Title: KIN17-like protein (KIN17) in Arabidopsis thaliana [Q9ZVU5]

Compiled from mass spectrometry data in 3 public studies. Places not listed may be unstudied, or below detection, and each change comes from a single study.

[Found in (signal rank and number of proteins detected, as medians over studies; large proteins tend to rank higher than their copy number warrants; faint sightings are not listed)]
* embryo; rank 760 of 1900 (1 study)

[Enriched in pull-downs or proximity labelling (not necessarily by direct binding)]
* ACINUS-TurboID vs TurboID-YFP control — streptavidin pull-downs from 10-day-old Arabidopsis thaliana seedlings — quantified only in ACINUS-TurboID (n=3)
* RSB-TurboID pull-down vs YFP-TurboID control — streptavidin pull-downs from biotin-treated Arabidopsis thaliana seedlings expressing TurboID fusions — quantified only in RSB-TD (n=3)